**Proteins co-purifying with GFP-tagged full-length TRIB3 from human HEK293T cells (1 to 338 of 677)**

TRIB3 is one of three human Tribbles pseudokinases. These proteins have little or no catalytic activity and act mainly as scaffolds that bring other proteins together, for example recruiting targets to the E3 ubiquitin ligase COP1. Full-length TRIB3 fused to GFP was transiently expressed in HEK293T embryonic kidney cells and pulled down with anti-GFP nanobody beads. Co-purifying proteins were compared with pull-downs from cells expressing GFP alone.

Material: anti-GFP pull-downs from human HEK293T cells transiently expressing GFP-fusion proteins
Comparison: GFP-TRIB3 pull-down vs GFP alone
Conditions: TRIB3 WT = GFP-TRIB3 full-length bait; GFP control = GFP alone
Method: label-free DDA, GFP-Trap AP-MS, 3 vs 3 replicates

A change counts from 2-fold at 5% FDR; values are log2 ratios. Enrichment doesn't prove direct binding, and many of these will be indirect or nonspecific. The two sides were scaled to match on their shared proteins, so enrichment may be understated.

Of 2693 proteins tested, 677 were enriched.

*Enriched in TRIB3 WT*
TRIB3 Tribbles homolog 3  +15.5, 3/3 agree, q=1e-05
TIMM8A Mitochondrial import inner membrane translocase subunit Tim8 A  +10.5, 3/3 agree, q=0.0002
TIMM13 Mitochondrial import inner membrane translocase subunit Tim13  +10.4, 3/3 agree, q=7e-08
WDR5 WD repeat-containing protein 5  +7.3, 3/3 agree, q=5e-06
UBR4 E3 ubiquitin-protein ligase UBR4  +7.0, 3/3 agree, q=0.0002
MDN1 Midasin  +6.9, 3/3 agree, q=8e-06
UBR5 E3 ubiquitin-protein ligase UBR5  +6.5, 3/3 agree, q=8e-08
MGA MAX gene-associated protein  +6.4, 3/3 agree, q=0.0003
PASK PAS domain-containing serine/threonine-protein kinase  +6.3, 3/3 agree, q=1e-06
KIAA0232 Uncharacterized protein KIAA0232  +6.2, 3/3 agree, q=0.001
OBI1 ORC ubiquitin ligase 1  +6.2, 3/3 agree, q=1e-05
PSMC1 26S proteasome regulatory subunit 4  +6.2, 3/3 agree, q=5e-05
RBBP8 DNA endonuclease RBBP8  +6.1, 3/3 agree, q=2e-05
HSPD1 60 kDa heat shock protein, mitochondrial  +6.0, 3/3 agree, q=7e-08
ZBTB10 Zinc finger and BTB domain-containing protein 10  +5.9, 3/3 agree, q=3e-06
GEN1 Flap endonuclease GEN homolog 1  +5.9, 3/3 agree, q=9e-06
EPS15 Epidermal growth factor receptor substrate 15  +5.8, 3/3 agree, q=5e-05
AKAP8L A-kinase anchor protein 8-like  +5.7, 3/3 agree, q=0.0007
MKNK2 MAP kinase-interacting serine/threonine-protein kinase 2  +5.5, 3/3 agree, q=9e-06
PARN Poly(A)-specific ribonuclease PARN  +5.5, 3/3 agree, q=3e-06
ENTR1 Endosome-associated-trafficking regulator 1  +5.4, 3/3 agree, q=8e-05
WDR62 WD repeat-containing protein 62  +5.3, 3/3 agree, q=6e-05
PPP6R3 Serine/threonine-protein phosphatase 6 regulatory subunit 3  +5.3, 3/3 agree, q=5e-05
ZNF507 Zinc finger protein 507  +5.3, 3/3 agree, q=0.0001
MLLT11 Protein AF1q  +5.1, 3/3 agree, q=7e-06
ZNF655 Zinc finger protein 655  +5.1, 3/3 agree, q=0.0009
TMEM263 Transmembrane protein 263  +5.1, 3/3 agree, q=0.0006
PRKD2 Serine/threonine-protein kinase D2  +5.1, 3/3 agree, q=8e-06
EP300 Histone acetyltransferase p300  +5.0, 3/3 agree, q=4e-06
ASH2L Set1/Ash2 histone methyltransferase complex subunit ASH2  +5.0, 3/3 agree, q=1e-05
MLF2 Myeloid leukemia factor 2  +5.0, 3/3 agree, q=0.0002
DNAJA3 DnaJ homolog subfamily A member 3, mitochondrial  +4.9, 3/3 agree, q=2e-06
MTCL2 Microtubule cross-linking factor 2  +4.8, 3/3 agree, q=0.0001
CLSPN Claspin  +4.8, 3/3 agree, q=6e-05
RBBP5 Retinoblastoma-binding protein 5  +4.8, 3/3 agree, q=5e-05
CCT7 T-complex protein 1 subunit eta  +4.8, 3/3 agree, q=8e-08
FAM193A Protein FAM193A  +4.7, 3/3 agree, q=3e-05
CCT6A T-complex protein 1 subunit zeta  +4.7, 3/3 agree, q=7e-08
SUGP2 SURP and G-patch domain-containing protein 2  +4.7, 3/3 agree, q=7e-05
DNAJA2 DnaJ homolog subfamily A member 2  +4.7, 3/3 agree, q=9e-06
TUBGCP6 Gamma-tubulin complex component 6  +4.7, 3/3 agree, q=3e-05
IGBP1 Immunoglobulin-binding protein 1  +4.6, 3/3 agree, q=3e-05
OTUD4 OTU domain-containing protein 4  +4.6, 3/3 agree, q=0.0004
ZKSCAN1 Zinc finger protein with KRAB and SCAN domains 1  +4.6, 3/3 agree, q=0.001
DDX20 Probable ATP-dependent RNA helicase DDX20  +4.6, 3/3 agree, q=0.0006
TCP1 T-complex protein 1 subunit alpha  +4.6, 3/3 agree, q=8e-08
CCT2 T-complex protein 1 subunit beta  +4.6, 3/3 agree, q=5e-07
CCT4 T-complex protein 1 subunit delta  +4.5, 3/3 agree, q=8e-08
ZBTB33 Transcriptional regulator Kaiso  +4.5, 3/3 agree, q=0.001
CCT5 T-complex protein 1 subunit epsilon  +4.5, 3/3 agree, q=8e-08
ZBTB34 Zinc finger and BTB domain-containing protein 34  +4.5, 3/3 agree, q=0.0002
KNL1 Outer kinetochore KNL1 complex subunit KNL1  +4.5, 3/3 agree, q=4e-05
USP54 Ubiquitin carboxyl-terminal hydrolase 54  +4.4, 3/3 agree, q=4e-05
CCT8 T-complex protein 1 subunit theta  +4.4, 3/3 agree, q=7e-08
LZTS2 Leucine zipper putative tumor suppressor 2  +4.4, 3/3 agree, q=0.001
E2F7 Transcription factor E2F7  +4.4, 3/3 agree, q=0.001
CCT3 T-complex protein 1 subunit gamma  +4.2, 3/3 agree, q=8e-08
MAGED4 Melanoma-associated antigen D4  +4.2, 3/3 agree, q=0.0002
SETD2 Histone-lysine N-methyltransferase SETD2  +4.2, 3/3 agree, q=2e-05
H3C1/H3-4 Histone H3.1  +4.2, 3/3 agree, q=0.02
BACH1 Transcription regulator protein BACH1  +4.2, 3/3 agree, q=0.001
WDCP WD repeat and coiled-coil-containing protein  +4.1, 3/3 agree, q=4e-05
STUB1 E3 ubiquitin-protein ligase CHIP  +4.1, 3/3 agree, q=1e-05
TP53 Cellular tumor antigen p53  +4.1, 3/3 agree, q=2e-07
P4HA1 Prolyl 4-hydroxylase subunit alpha-1  +4.1, 3/3 agree, q=6e-05
TCF25 Ribosome quality control complex subunit TCF25  +4.1, 3/3 agree, q=1e-05
ZFP91 E3 ubiquitin-protein ligase ZFP91  +4.0, 3/3 agree, q=6e-05
ZNF318 Zinc finger protein 318  +4.0, 3/3 agree, q=0.0001
BCR Breakpoint cluster region protein  +4.0, 3/3 agree, q=0.0001
PSMD11 26S proteasome non-ATPase regulatory subunit 11  +4.0, 3/3 agree, q=0.0003
ANKHD1 Ankyrin repeat and KH domain-containing protein 1  +4.0, 3/3 agree, q=8e-07
PRRC2B Protein PRRC2B  +4.0, 3/3 agree, q=0.0006
MATR3 Matrin-3  +4.0, 3/3 agree, q=7e-08
BAG2 BAG family molecular chaperone regulator 2  +4.0, 3/3 agree, q=1e-05
RCN2 Reticulocalbin-2  +3.9, 3/3 agree, q=3e-05
AKAP8 A-kinase anchor protein 8  +3.9, 3/3 agree, q=5e-07
PPHLN1 Periphilin 1  +3.9, 3/3 agree, q=0.0007
BEND3 BEN domain-containing protein 3  +3.9, 3/3 agree, q=0.002
BCORL1 BCL-6 corepressor-like protein 1  +3.9, 3/3 agree, q=0.0003
TSC2 Tuberin  +3.8, 3/3 agree, q=0.003
PARD3 Partitioning defective 3 homolog  +3.8, 3/3 agree, q=0.002
ZNF281 Zinc finger protein 281  +3.8, 3/3 agree, q=8e-06
DNAJA1 DnaJ homolog subfamily A member 1  +3.8, 3/3 agree, q=3e-06
ZNF589 Zinc finger protein 589  +3.7, 3/3 agree, q=0.001
QSER1 Glutamine and serine-rich protein 1  +3.7, 3/3 agree, q=0.001
POLE DNA polymerase epsilon catalytic subunit A  +3.7, 3/3 agree, q=0.002
BIRC6 Dual E2 ubiquitin-conjugating enzyme/E3 ubiquitin-protein ligase BIRC6  +3.7, 3/3 agree, q=5e-05
SDF2L1 Stromal cell-derived factor 2-like protein 1  +3.7, 3/3 agree, q=0.002
PRR14L Protein PRR14L  +3.7, 3/3 agree, q=0.0004
CCAR2 Cell cycle and apoptosis regulator protein 2  +3.7, 3/3 agree, q=0.0007
AIFM1 Apoptosis-inducing factor 1, mitochondrial  +3.7, 3/3 agree, q=1e-05
DENND4A C-myc promoter-binding protein  +3.7, 3/3 agree, q=9e-05
FAM53C Protein FAM53C  +3.7, 3/3 agree, q=0.0009
HAUS5 HAUS augmin-like complex subunit 5  +3.6, 3/3 agree, q=0.001
DPY30 Protein dpy-30 homolog  +3.6, 3/3 agree, q=1e-06
HAUS6 HAUS augmin-like complex subunit 6  +3.6, 3/3 agree, q=8e-05
BRCA1 Breast cancer type 1 susceptibility protein  +3.6, 3/3 agree, q=0.0004
SQSTM1 Sequestosome-1  +3.6, 3/3 agree, q=0.0003
PPP6R2 Serine/threonine-protein phosphatase 6 regulatory subunit 2  +3.5, 3/3 agree, q=0.0003
SCO2 Protein SCO2 homolog, mitochondrial  +3.5, 3/3 agree, q=8e-05
CCP110 Centriolar coiled-coil protein of 110 kDa  +3.5, 3/3 agree, q=4e-05
TIMM50 Mitochondrial import inner membrane translocase subunit TIM50  +3.5, 3/3 agree, q=2e-05
MRPS26 Small ribosomal subunit protein mS26  +3.4, 3/3 agree, q=0.0002
RAD18 E3 ubiquitin-protein ligase RAD18  +3.4, 3/3 agree, q=0.001
DDA1 DET1- and DDB1-associated protein 1  +3.4, 3/3 agree, q=9e-06
TUSC2 Tumor suppressor candidate 2  +3.4, 3/3 agree, q=0.003
PPP6R1 Serine/threonine-protein phosphatase 6 regulatory subunit 1  +3.4, 3/3 agree, q=0.0002
PLEKHA5 Pleckstrin homology domain-containing family A member 5  +3.4, 3/3 agree, q=0.0002
FBN2 Fibrillin-2  +3.4, 3/3 agree, q=0.0001
POLR2L DNA-directed RNA polymerases I, II, and III subunit RPABC5  +3.4, 3/3 agree, q=0.001
NFATC3 Nuclear factor of activated T-cells, cytoplasmic 3  +3.4, 3/3 agree, q=0.002
IRS4 Insulin receptor substrate 4  +3.4, 3/3 agree, q=3e-06
PDCL Phosducin-like protein  +3.3, 3/3 agree, q=0.002
MRPS33 Small ribosomal subunit protein mS33  +3.3, 3/3 agree, q=0.002
PSMD2 26S proteasome non-ATPase regulatory subunit 2  +3.3, 3/3 agree, q=5e-05
MAP7D1 MAP7 domain-containing protein 1  +3.3, 3/3 agree, q=0.002
GIGYF1 GRB10-interacting GYF protein 1  +3.3, 3/3 agree, q=0.001
SGTA Small glutamine-rich tetratricopeptide repeat-containing protein alpha  +3.3, 3/3 agree, q=0.0002
PHLDB3 Pleckstrin homology-like domain family B member 3  +3.3, 3/3 agree, q=0.002
MAGED1 Melanoma-associated antigen D1  +3.3, 3/3 agree, q=9e-06
FAM120A Constitutive coactivator of PPAR-gamma-like protein 1  +3.3, 3/3 agree, q=8e-05
RNF31 E3 ubiquitin-protein ligase RNF31  +3.3, 3/3 agree, q=0.01
DICER1 Endoribonuclease Dicer  +3.3, 3/3 agree, q=0.0001
H3-3A/H3-5 Histone H3.3  +3.3, 3/3 agree, q=0.001
MRPS34 Small ribosomal subunit protein mS34  +3.3, 3/3 agree, q=0.0008
BBX HMG box transcription factor BBX  +3.2, 3/3 agree, q=0.001
ANKRD40 Ankyrin repeat domain-containing protein 40  +3.2, 3/3 agree, q=0.0001
LDHB L-lactate dehydrogenase B chain  +3.2, 3/3 agree, q=0.0002
TFDP1 Transcription factor Dp-1  +3.2, 3/3 agree, q=0.02
PIK3R2 Phosphatidylinositol 3-kinase regulatory subunit beta  +3.2, 3/3 agree, q=0.002
CEP170B Centrosomal protein of 170 kDa protein B  +3.2, 3/3 agree, q=0.0002
TRAFD1 TRAF-type zinc finger domain-containing protein 1  +3.2, 3/3 agree, q=3e-06
PRDX4 Peroxiredoxin-4  +3.1, 3/3 agree, q=2e-05
HSPA4 Heat shock 70 kDa protein 4  +3.1, 3/3 agree, q=1e-05
PSMC2 26S proteasome regulatory subunit 7  +3.1, 3/3 agree, q=0.0001
ZC3H18 Zinc finger CCCH domain-containing protein 18  +3.1, 3/3 agree, q=0.0008
RBM20 RNA-binding protein 20  +3.1, 3/3 agree, q=0.003
GANAB Neutral alpha-glucosidase AB  +3.1, 3/3 agree, q=9e-05
HAX1 HCLS1-associated protein X-1  +3.1, 3/3 agree, q=2e-05
ZNRD2 Protein ZNRD2  +3.1, 3/3 agree, q=6e-05
CHTF18 Chromosome transmission fidelity protein 18 homolog  +3.0, 3/3 agree, q=0.0004
TUBG1/TUBG2 Tubulin gamma-1 chain  +3.0, 3/3 agree, q=0.0002
POLR2C DNA-directed RNA polymerase II subunit RPB3  +3.0, 3/3 agree, q=0.007
POLR2B DNA-directed RNA polymerase II subunit RPB2  +3.0, 3/3 agree, q=0.0001
UIMC1 BRCA1-A complex subunit RAP80  +3.0, 3/3 agree, q=0.0001
PSMD4 26S proteasome non-ATPase regulatory subunit 4  +3.0, 3/3 agree, q=0.0001
ATP2A2 Sarcoplasmic/endoplasmic reticulum calcium ATPase 2  +3.0, 3/3 agree, q=0.0003
KANSL2 KAT8 regulatory NSL complex subunit 2  +3.0, 3/3 agree, q=0.001
APBB1 Amyloid beta precursor protein binding family B member 1  +3.0, 3/3 agree, q=0.0003
KPNA2 Importin subunit alpha-1  +2.9, 3/3 agree, q=2e-05
DDB1 DNA damage-binding protein 1  +2.9, 3/3 agree, q=3e-05
DVL2 Segment polarity protein dishevelled homolog DVL-2  +2.9, 3/3 agree, q=0.03
NUP153 Nuclear pore complex protein Nup153  +2.9, 3/3 agree, q=4e-06
ZMYM3 Zinc finger MYM-type protein 3  +2.9, 3/3 agree, q=0.0005
BAG5 BAG family molecular chaperone regulator 5  +2.9, 3/3 agree, q=2e-05
TELO2 Telomere length regulation protein TEL2 homolog  +2.9, 3/3 agree, q=0.007
MRPS16 Small ribosomal subunit protein bS16m  +2.9, 3/3 agree, q=0.002
BCOR BCL-6 corepressor  +2.9, 3/3 agree, q=9e-06
POLR3A DNA-directed RNA polymerase III subunit RPC1  +2.9, 3/3 agree, q=0.002
KSR1 Kinase suppressor of Ras 1  +2.9, 3/3 agree, q=0.0002
RB1CC1 RB1-inducible coiled-coil protein 1  +2.9, 3/3 agree, q=0.02
NCOR1 Nuclear receptor corepressor 1  +2.9, 3/3 agree, q=0.0002
MASTL Serine/threonine-protein kinase greatwall  +2.9, 3/3 agree, q=3e-05
HSPA8 Heat shock cognate 71 kDa protein  +2.9, 3/3 agree, q=8e-07
RAF1 RAF proto-oncogene serine/threonine-protein kinase  +2.9, 3/3 agree, q=7e-05
NUP50 Nuclear pore complex protein Nup50  +2.9, 3/3 agree, q=1e-05
CIZ1 Cip1-interacting zinc finger protein  +2.8, 3/3 agree, q=0.02
HSPA6/HSPA7 Heat shock 70 kDa protein 6  +2.8, 3/3 agree, q=0.0006
TRIM28 Transcription intermediary factor 1-beta  +2.8, 3/3 agree, q=3e-06
PRKAR1A cAMP-dependent protein kinase type I-alpha regulatory subunit  +2.8, 3/3 agree, q=6e-05
MRPS17 Small ribosomal subunit protein uS17m  +2.8, 3/3 agree, q=0.001
SLX4IP Protein SLX4IP  +2.8, 3/3 agree, q=0.003
RIPK1 Receptor-interacting serine/threonine-protein kinase 1  +2.8, 3/3 agree, q=0.0001
SNRNP200 U5 small nuclear ribonucleoprotein 200 kDa helicase  +2.8, 3/3 agree, q=0.0002
FIP1L1 Pre-mRNA 3'-end-processing factor FIP1  +2.8, 3/3 agree, q=0.0008
SIN3A Paired amphipathic helix protein Sin3a  +2.8, 3/3 agree, q=0.001
STON1 Stonin-1  +2.7, 3/3 agree, q=0.006
HSPA1B/HSPA1A Heat shock 70 kDa protein 1B  +2.7, 3/3 agree, q=5e-06
EIF3A Eukaryotic translation initiation factor 3 subunit A  +2.7, 3/3 agree, q=0.0005
TPP1 Tripeptidyl-peptidase 1  +2.7, 3/3 agree, q=0.0006
MCM4 DNA replication licensing factor MCM4  +2.7, 3/3 agree, q=0.01
ATAD3A ATPase family AAA domain-containing protein 3A  +2.7, 3/3 agree, q=6e-05
PSMA6 Proteasome subunit alpha type-6  +2.7, 3/3 agree, q=0.0009
CREBBP CREB-binding protein  +2.7, 3/3 agree, q=0.0005
DCAF11 DDB1- and CUL4-associated factor 11  +2.7, 3/3 agree, q=0.004
HERC1 Probable E3 ubiquitin-protein ligase HERC1  +2.7, 3/3 agree, q=3e-06
EIF3C/EIF3CL Eukaryotic translation initiation factor 3 subunit C  +2.7, 3/3 agree, q=0.005
STRN Striatin  +2.7, 3/3 agree, q=0.001
RRP12 RRP12-like protein  +2.7, 3/3 agree, q=0.006
MAX Protein max  +2.7, 3/3 agree, q=0.0002
FAM193B Protein FAM193B  +2.7, 3/3 agree, q=0.007
ERF ETS domain-containing transcription factor ERF  +2.7, 3/3 agree, q=0.0005
PHF8 Histone lysine demethylase PHF8  +2.7, 3/3 agree, q=0.0002
HNRNPA0 Heterogeneous nuclear ribonucleoprotein A0  +2.7, 3/3 agree, q=0.0002
KPNA4 Importin subunit alpha-3  +2.7, 3/3 agree, q=0.0005
HUWE1 E3 ubiquitin-protein ligase HUWE1  +2.7, 3/3 agree, q=8e-07
LARP4B La-related protein 4B  +2.6, 3/3 agree, q=0.007
ZCCHC8 Zinc finger CCHC domain-containing protein 8  +2.6, 3/3 agree, q=0.001
SSR4 Translocon-associated protein subunit delta  +2.6, 3/3 agree, q=0.005
MAP3K6 Mitogen-activated protein kinase kinase kinase 6  +2.6, 3/3 agree, q=0.0002
CEP97 Centrosomal protein of 97 kDa  +2.6, 3/3 agree, q=4e-05
PJA2 E3 ubiquitin-protein ligase Praja-2  +2.6, 3/3 agree, q=6e-05
SNRNP70 U1 small nuclear ribonucleoprotein 70 kDa  +2.6, 3/3 agree, q=0.001
HIC2 Hypermethylated in cancer 2 protein  +2.6, 3/3 agree, q=0.002
CUSTOS Protein CUSTOS  +2.5, 3/3 agree, q=0.0005
GEMIN2 Gem-associated protein 2  +2.5, 3/3 agree, q=0.001
HSPA4L Heat shock 70 kDa protein 4L  +2.5, 3/3 agree, q=3e-06
KIF18B Kinesin-like protein KIF18B  +2.5, 3/3 agree, q=0.002
PATL1 Protein PAT1 homolog 1  +2.5, 3/3 agree, q=0.008
CAD Multifunctional protein CAD  +2.5, 3/3 agree, q=1e-06
BAG4 BAG family molecular chaperone regulator 4  +2.5, 3/3 agree, q=8e-05
RPL19 Large ribosomal subunit protein eL19  +2.5, 3/3 agree, q=1e-05
LTBP4 Latent-transforming growth factor beta-binding protein 4  +2.5, 3/3 agree, q=0.008
PSMC4 26S proteasome regulatory subunit 6B  +2.5, 3/3 agree, q=0.0002
USP7 Ubiquitin carboxyl-terminal hydrolase 7  +2.5, 3/3 agree, q=0.0001
WAPL Wings apart-like protein homolog  +2.5, 3/3 agree, q=5e-06
DSG2 Desmoglein-2  +2.5, 3/3 agree, q=0.0002
MAP7D3 MAP7 domain-containing protein 3  +2.5, 3/3 agree, q=0.0001
RO60 RNA-binding protein RO60  +2.4, 3/3 agree, q=0.0005
KPNA3 Importin subunit alpha-4  +2.4, 3/3 agree, q=8e-05
ATP1A1 Sodium/potassium-transporting ATPase subunit alpha-1  +2.4, 3/3 agree, q=6e-05
PAF1 RNA polymerase II-associated factor 1 homolog  +2.4, 3/3 agree, q=0.0003
OSBPL6 Oxysterol-binding protein-related protein 6  +2.4, 3/3 agree, q=0.01
TNRC6A Trinucleotide repeat-containing gene 6A protein  +2.4, 3/3 agree, q=0.0009
CEP170 Centrosomal protein of 170 kDa  +2.4, 3/3 agree, q=3e-06
MZT1 Mitotic-spindle organizing protein 1  +2.4, 3/3 agree, q=0.0001
NDUFS1 NADH-ubiquinone oxidoreductase 75 kDa subunit, mitochondrial  +2.4, 3/3 agree, q=0.004
MTFR2 Mitochondrial fission regulator 2  +2.4, 3/3 agree, q=0.02
ETV6 Transcription factor ETV6  +2.4, 3/3 agree, q=0.002
SECISBP2 Selenocysteine insertion sequence-binding protein 2  +2.4, 3/3 agree, q=0.006
TRA2A Transformer-2 protein homolog alpha  +2.4, 3/3 agree, q=0.004
ZNF24 Zinc finger protein 24  +2.4, 3/3 agree, q=7e-06
ZSWIM8 Zinc finger SWIM domain-containing protein 8  +2.3, 3/3 agree, q=0.0007
FOXP2 Forkhead box protein P2  +2.3, 3/3 agree, q=0.002
USP9X Ubiquitin carboxyl-terminal hydrolase 9X  +2.3, 3/3 agree, q=8e-05
LRCH3 DISP complex protein LRCH3  +2.3, 3/3 agree, q=0.0002
LRCH2 Leucine-rich repeat and calponin homology domain-containing protein 2  +2.3, 3/3 agree, q=6e-05

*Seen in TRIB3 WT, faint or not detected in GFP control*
COP1 E3 ubiquitin-protein ligase COP1  3/3 replicates
GPRASP2 G-protein coupled receptor-associated sorting protein 2  3/3 replicates
ATF4 Cyclic AMP-dependent transcription factor ATF-4  3/3 replicates
FAM199X Protein FAM199X  3/3 replicates
MSI1 RNA-binding protein Musashi homolog 1  3/3 replicates
ZMYM2 Zinc finger MYM-type protein 2  3/3 replicates
KCMF1 E3 ubiquitin-protein ligase KCMF1  3/3 replicates
RAD54L2 Helicase ARIP4  3/3 replicates
STK40 Serine/threonine-protein kinase 40  3/3 replicates
MAPK6 Mitogen-activated protein kinase 6  3/3 replicates
DET1 DET1 homolog  3/3 replicates
WDR6 tRNA (34-2'-O)-methyltransferase regulator WDR6  3/3 replicates
CHD8 Chromodomain-helicase-DNA-binding protein 8  3/3 replicates
AMER1 APC membrane recruitment protein 1  3/3 replicates
CPAP Centrosomal P4.1-associated protein  3/3 replicates
PLEC Plectin  3/3 replicates
TRAPPC2L Trafficking protein particle complex subunit 2-like protein  3/3 replicates
BAG6 Large proline-rich protein BAG6  3/3 replicates
ZNF460 Zinc finger protein 460  3/3 replicates
ZBTB5 Zinc finger and BTB domain-containing protein 5  3/3 replicates
ZNF316 Zinc finger protein 316  3/3 replicates
LTV1 Protein LTV1 homolog  3/3 replicates
NBR1 Next to BRCA1 gene 1 protein  3/3 replicates
TTI1 TELO2-interacting protein 1 homolog  3/3 replicates
AHDC1 Transcription factor Gibbin  3/3 replicates
IFT22 Intraflagellar transport protein 22 homolog  3/3 replicates
PRKD1/PRKD3 Serine/threonine-protein kinase D1  3/3 replicates
CEP78 Centrosomal protein of 78 kDa  3/3 replicates
ANKRD28 Serine/threonine-protein phosphatase 6 regulatory ankyrin repeat subunit A  3/3 replicates
APC Adenomatous polyposis coli protein  3/3 replicates
HJURP Holliday junction recognition protein  3/3 replicates
HELZ Probable helicase with zinc finger domain  3/3 replicates
DDHD1 Phospholipase DDHD1  3/3 replicates
PEX19/DCAF8 Peroxisomal biogenesis factor 19  3/3 replicates
LAS1L Ribosomal biogenesis protein LAS1L  3/3 replicates
SIPA1L1 Signal-induced proliferation-associated 1-like protein 1  3/3 replicates
ZNF746 Zinc finger protein 746  3/3 replicates
LIN54 Protein lin-54 homolog  3/3 replicates
BORA Protein aurora borealis  3/3 replicates
PKNOX2 Homeobox protein PKNOX2  3/3 replicates
TBK1 Serine/threonine-protein kinase TBK1  3/3 replicates
MAFG/MAFK Transcription factor MafG  3/3 replicates
RNF10 E3 ubiquitin-protein ligase RNF10  3/3 replicates
CDCA2 Cell division cycle-associated protein 2  3/3 replicates
IFT27 Intraflagellar transport protein 27 homolog  3/3 replicates
NOL9 Polynucleotide 5'-hydroxyl-kinase NOL9  3/3 replicates
FAM135A Protein FAM135A  3/3 replicates
SIK2 Serine/threonine-protein kinase SIK2  3/3 replicates
EXOSC7 Exosome complex component RRP42  3/3 replicates
MEX3A RNA-binding protein MEX3A  3/3 replicates
EFTUD2 116 kDa U5 small nuclear ribonucleoprotein component  3/3 replicates
MEA1 Male-enhanced antigen 1  3/3 replicates
FBN1 Fibrillin-1  3/3 replicates
PEX1 Peroxisomal ATPase PEX1  3/3 replicates
MTR Methionine synthase  3/3 replicates
RUSC2 AP-4 complex accessory subunit RUSC2  3/3 replicates
ZDBF2 DBF4-type zinc finger-containing protein 2  3/3 replicates
NOTCH2 Neurogenic locus notch homolog protein 2  3/3 replicates
ZGRF1 5'-3' DNA helicase ZGRF1  3/3 replicates
ANKRD52 Serine/threonine-protein phosphatase 6 regulatory ankyrin repeat subunit C  3/3 replicates
N4BP2 NEDD4-binding protein 2  3/3 replicates
ARMCX5 Armadillo repeat-containing X-linked protein 5  3/3 replicates
BCL11A BCL11 transcription factor A  3/3 replicates
SEC22B Vesicle-trafficking protein SEC22b  3/3 replicates
NCOA5 Nuclear receptor coactivator 5  3/3 replicates
ZNF446 Zinc finger protein 446  3/3 replicates
ZBTB1 Zinc finger and BTB domain-containing protein 1  3/3 replicates
ZNF195 Zinc finger protein 195  3/3 replicates
MRPL33 Large ribosomal subunit protein bL33m  3/3 replicates
ESF1 ESF1 homolog  3/3 replicates
HLA-C HLA class I histocompatibility antigen, C alpha chain  3/3 replicates
WDTC1 WD and tetratricopeptide repeats protein 1  3/3 replicates
SLC7A5 Large neutral amino acids transporter small subunit 1  3/3 replicates
PLCH1 1-phosphatidylinositol 4,5-bisphosphate phosphodiesterase eta-1  3/3 replicates
TOX4 TOX high mobility group box family member 4  3/3 replicates
IFT140 Intraflagellar transport protein 140 homolog  3/3 replicates
CCDC8 Coiled-coil domain-containing protein 8  3/3 replicates
PHKG2 Phosphorylase b kinase gamma catalytic chain, liver/testis isoform  3/3 replicates
USP11 Ubiquitin carboxyl-terminal hydrolase 11  3/3 replicates
SETD5 Histone-lysine N-methyltransferase SETD5  3/3 replicates
KIF24 Kinesin-like protein KIF24  3/3 replicates
ALG13 UDP-N-acetylglucosamine transferase subunit ALG13  3/3 replicates
MAP3K5 Mitogen-activated protein kinase kinase kinase 5  3/3 replicates
ABRAXAS1 BRCA1-A complex subunit Abraxas 1  3/3 replicates
KDM4B Lysine-specific demethylase 4B  3/3 replicates
UBL4A Ubiquitin-like protein 4A  3/3 replicates
IFT52 Intraflagellar transport protein 52 homolog  3/3 replicates
WNK2 Serine/threonine-protein kinase WNK2  3/3 replicates
N4BP2L2 NEDD4-binding protein 2-like 2  3/3 replicates
SPICE1 Spindle and centriole-associated protein 1  3/3 replicates
DCAF10 DDB1- and CUL4-associated factor 10  3/3 replicates
DNTTIP2 Deoxynucleotidyltransferase terminal-interacting protein 2  3/3 replicates
FAM83H Protein FAM83H  3/3 replicates
VCPIP1 Deubiquitinating protein VCPIP1  3/3 replicates
PSMD12 26S proteasome non-ATPase regulatory subunit 12  3/3 replicates
BICD2 Protein bicaudal D homolog 2  3/3 replicates
TRRAP Transformation/transcription domain-associated protein  3/3 replicates
PLEKHG1 Pleckstrin homology domain-containing family G member 1  3/3 replicates
EXOC4 Exocyst complex component 4  3/3 replicates
CEP43 Centrosomal protein 43  3/3 replicates
TRIB1 Tribbles homolog 1  3/3 replicates

The known Tribbles partners COP1 and DET1 and the stress transcription factor ATF4 were found only with the bait. Several chromatin and transcription regulators are also enriched, including WDR5, EP300, ZBTB10, ZMYM2 and CHD8. The mitochondrial import chaperones TIMM8A and TIMM13 and the chaperonin HSPD1 are strongly enriched, which may reflect handling of the overexpressed fusion protein rather than a physiological interaction.